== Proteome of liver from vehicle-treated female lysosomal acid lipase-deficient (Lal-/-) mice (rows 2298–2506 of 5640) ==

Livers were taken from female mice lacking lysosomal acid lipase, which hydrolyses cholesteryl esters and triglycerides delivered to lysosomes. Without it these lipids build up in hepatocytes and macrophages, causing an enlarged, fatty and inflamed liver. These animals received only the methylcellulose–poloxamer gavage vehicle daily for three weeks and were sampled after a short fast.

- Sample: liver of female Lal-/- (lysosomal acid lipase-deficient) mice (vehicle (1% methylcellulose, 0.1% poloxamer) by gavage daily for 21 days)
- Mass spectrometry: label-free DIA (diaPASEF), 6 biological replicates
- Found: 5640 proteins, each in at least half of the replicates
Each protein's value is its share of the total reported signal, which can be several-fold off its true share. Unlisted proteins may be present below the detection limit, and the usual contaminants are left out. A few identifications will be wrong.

Rank,Gene,Share (ppm),Found in
2298,Col4a1,57,6/6
2299,Nup98,57,6/6
2300,Lpgat1,57,6/6
2301,Fmnl1,57,6/6
2302,Eps15l1,57,6/6
2303,Rcc2,56,6/6
2304,Rhoc,56,6/6
2305,Tmx4,56,6/6
2306,Galns,56,6/6
2307,Rnaset2a/Rnaset2b,56,6/6
2308,Abca6,56,6/6
2309,Coq7,56,6/6
2310,Numa1,56,6/6
2311,Casp6,56,6/6
2312,Thop1,56,6/6
2313,Gna11,56,6/6
2314,Hdhd2,56,6/6
2315,Ampd2,56,6/6
2316,Plaa,56,6/6
2317,Tjp2,56,6/6
2318,Supt16h,56,6/6
2319,Cst3,56,6/6
2320,Usp7,56,6/6
2321,Chmp1b1,56,6/6
2322,Mrpl22,55,6/6
2323,Cyp2c55,55,5/6
2324,Spcs2,55,6/6
2325,Aarsd1,55,6/6
2326,Camk1,55,6/6
2327,B4galnt1,55,6/6
2328,Commd4,55,6/6
2329,Scrn3,55,6/6
2330,Fcgrt,55,6/6
2331,Acot12,55,6/6
2332,Thumpd1,55,6/6
2333,Rdh14,55,6/6
2334,Stx8,55,6/6
2335,Poglut1,55,6/6
2336,Mpi,55,6/6
2337,Fitm2,55,6/6
2338,Rhob,55,6/6
2339,Nop58,55,6/6
2340,Nat8f1,55,6/6
2341,Polr2a,55,6/6
2342,Cutc,54,6/6
2343,Lpxn,54,6/6
2344,Gps1,54,6/6
2345,Kcnab2,54,6/6
2346,Ces2c,54,6/6
2347,Ntan1,54,6/6
2348,Mical1,54,6/6
2349,Cobll1,54,6/6
2350,Sec23b,54,6/6
2351,Serpinf2,54,6/6
2352,Slc25a21,54,6/6
2353,Trappc11,54,6/6
2354,Plbd1,54,6/6
2355,Vps35l,54,6/6
2356,Mrpl11,54,6/6
2357,Ptpmt1,54,6/6
2358,Gmppa,54,6/6
2359,Mtnd1,54,6/6
2360,Ybx3,54,6/6
2361,Efl1,54,6/6
2362,Aadat,53,6/6
2363,Enpp1,53,6/6
2364,Nek7,53,6/6
2365,Crlf3,53,6/6
2366,Myo9b,53,6/6
2367,Fuca1,53,6/6
2368,Itga5,53,6/6
2369,Ctsc,53,6/6
2370,Egfr,53,6/6
2371,Vta1,53,6/6
2372,Smc3,53,6/6
2373,Gbp2,53,6/6
2374,Pck2,53,6/6
2375,Ube4a,53,6/6
2376,Washc1,53,6/6
2377,Cul2,53,6/6
2378,Ptpn23,53,6/6
2379,Me2,53,6/6
2380,Dock11,53,6/6
2381,Usp10,53,6/6
2382,Lims1,53,6/6
2383,Hspb1,53,6/6
2384,Naa25,53,6/6
2385,Thoc1,53,6/6
2386,Slc31a1,53,5/6
2387,Lrrfip1,53,6/6
2388,Celf1,53,6/6
2389,Glyr1,52,6/6
2390,Ptpn11,52,6/6
2391,Ythdf3,52,6/6
2392,Lsm6,52,6/6
2393,Trappc5,52,6/6
2394,Sorbs1,52,6/6
2395,Prkar2a,52,6/6
2396,Eif4b,52,6/6
2397,Stbd1,52,6/6
2398,Emc3,52,6/6
2399,Igf2r,52,6/6
2400,Gmfb,52,6/6
2401,Nmral1,52,6/6
2402,Flot2,52,6/6
2403,Nudt12,52,6/6
2404,Ppp3r1,52,6/6
2405,Smu1,52,6/6
2406,Thy1,52,6/6
2407,Eif3m,52,6/6
2408,Nfib,52,6/6
2409,Rap1gds1,52,6/6
2410,Slc38a3,52,6/6
2411,Cnrip1,52,6/6
2412,Inhca,52,6/6
2413,Rp2,52,6/6
2414,Syne1,52,6/6
2415,Pgam5,52,6/6
2416,Iscu,52,6/6
2417,Txn2,52,6/6
2418,Gpld1,52,6/6
2419,Abcb4,52,6/6
2420,Fkbp15,52,6/6
2421,Galc,52,6/6
2422,Rsl1d1,52,6/6
2423,Hint1,52,6/6
2424,Usp39,52,6/6
2425,Tjp1,52,6/6
2426,Ptpa,52,6/6
2427,Faf2,52,6/6
2428,Mark2,52,6/6
2429,Fads2,52,6/6
2430,Dsp,52,6/6
2431,Bcr,51,6/6
2432,Oga,51,6/6
2433,Smarcd2,51,6/6
2434,Mrps33,51,6/6
2435,Mrpl9,51,6/6
2436,Itm2b,51,6/6
2437,Tmed5,51,6/6
2438,Sirt2,51,6/6
2439,Wdr81,51,6/6
2440,Sod3,51,6/6
2441,Acot4,51,6/6
2442,Huwe1,51,6/6
2443,Cpsf7,51,6/6
2444,Fmnl2,51,6/6
2445,L2hgdh,51,6/6
2446,Timm23,51,6/6
2447,Grb7,51,6/6
2448,Ralgapb,51,6/6
2449,Rbms1,51,6/6
2450,Nup155,51,6/6
2451,Nae1,51,6/6
2452,Ptp4a1,51,6/6
2453,Ube2v2,51,6/6
2454,Fdxr,51,6/6
2455,Fyb1,51,6/6
2456,Asrgl1,51,6/6
2457,Apoo,51,6/6
2458,Vps39,51,6/6
2459,Cul1,51,6/6
2460,Lamtor3,51,6/6
2461,Stk10,50,6/6
2462,Ptk7,50,6/6
2463,Gapvd1,50,6/6
2464,Cryzl1,50,6/6
2465,Ppm1h,50,6/6
2466,Drap1,50,6/6
2467,Sh3gl1,50,6/6
2468,Rbm25,50,6/6
2469,Larp1,50,6/6
2470,Tmlhe,50,6/6
2471,Rftn1,50,6/6
2472,Tmem165,50,6/6
2473,Kgd4,50,6/6
2474,Commd2,50,6/6
2475,Araf,50,6/6
2476,Pithd1,50,6/6
2477,Ipo4,50,6/6
2478,Nfu1,50,6/6
2479,Galnt7,50,6/6
2480,Mon2,50,6/6
2481,Fbln1,50,6/6
2482,Swap70,50,6/6
2483,Ubqln2,50,6/6
2484,Fggy,50,6/6
2485,Ifi211/Ifi205a,50,6/6
2486,Stat6,50,6/6
2487,Galt,50,6/6
2488,Pip4k2c,50,6/6
2489,Prune1,50,6/6
2490,Acin1,50,6/6
2491,Mrps2,49,6/6
2492,Stx4,49,6/6
2493,Ap1s1,49,6/6
2494,Csf1r,49,6/6
2495,Mad1l1,49,6/6
2496,Arpp19,49,6/6
2497,Dhrs11,49,6/6
2498,Fgl1,49,6/6
2499,Tsg101,49,6/6
2500,Prrc1,49,6/6
2501,Snx27,49,6/6
2502,Vps41,49,6/6
2503,Dnajc2,49,6/6
2504,Plbd2,49,6/6
2505,Tln2,49,6/6
2506,Gnpnat1,49,6/6